## Histone H2A.J (H2aj) in Mus musculus

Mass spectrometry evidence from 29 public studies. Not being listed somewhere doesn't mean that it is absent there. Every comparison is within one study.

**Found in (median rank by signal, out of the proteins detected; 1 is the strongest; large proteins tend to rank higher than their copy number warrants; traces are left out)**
  thoracic aorta; no. 1 of 7900 (1 study)
  round spermatids; no. 1 of 5200 (1 study)
  colon (Mus musculus with Citrobacter rodentium); no. 9 of 4700 (1 study)
  ileum; no. 8 of 1100 (1 study)
  ileum (Mus musculus with Schistosoma mansoni); no. 8 of 1100 (1 study)
  bone marrow; no. 10 of 1700 (2 studies, 9 to 11)
  induced regulatory T cells; no. 41 of 3800 (1 study)
  Th2 cells; no. 100 of 7100 (1 study)
  pulmonary artery smooth muscle cells; no. 160 of 2200 (1 study)
  Purkinje cells; no. 180 of 2600 (1 study)
  forebrain; no. 340 of 7600 (1 study)
  pancreas; no. 100 of 310 (2 studies, 46 to 160)
  immortalized macrophages; no. 800 of 4900 (1 study)
  RIL-175 cells; no. 520 of 1900 (1 study)
  alveolar type 2 cells; no. 1100 of 3700 (1 study)
  midbrain; no. 1700 of 5100 (1 study)
  Hoxb8-derived macrophages; no. 2800 of 4300 (1 study)
  femur; no. 3400 of 6200 (1 study)
  pelvis; no. 3600 of 6100 (1 study)

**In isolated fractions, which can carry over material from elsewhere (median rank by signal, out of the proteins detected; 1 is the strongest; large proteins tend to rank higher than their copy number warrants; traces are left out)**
  early differentiated embryonic stem cells, chromatin; no. 3 of 4200 (1 study)
  epiblast stem cells, chromatin; no. 4 of 4000 (1 study)
  AML12 cells, extracellular vesicles; no. 4 of 240 (1 study)
  skeletal muscle, insoluble fraction; no. 12 of 1800 (1 study)
  RAW264.7 cells, phagosomes; no. 180 of 2800 (1 study)
  liver, membranes; no. 620 of 2400 (1 study)
  liver, mitochondria; no. 660 of 2700 (1 study)
  striatum, synaptosomes; no. 2300 of 7800 (1 study)

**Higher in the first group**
  biceps femoris muscle of young mice | voluntary wheel running vs sedentary, female mice at ZT4 | 2.3x (n=3)
  immortalized mouse macrophages (wild type) | LPS (6 h) vs untreated | 2.6x (n=3)
  immortalized mouse macrophages with CRISPR MARCKS knockout | LPS (6 h) vs untreated, in MARCKS knockout cells | 3.7x (n=3)

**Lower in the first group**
  distal colon of mice | treated vs untreated | 22x (n=8)
  ileum of mice | treated vs untreated | 29x (n=8)
  extracellular vesicles from mouse macrophage cultures | Ba-EVs (periodontitis model) vs control EVs | 2.4x (n=3)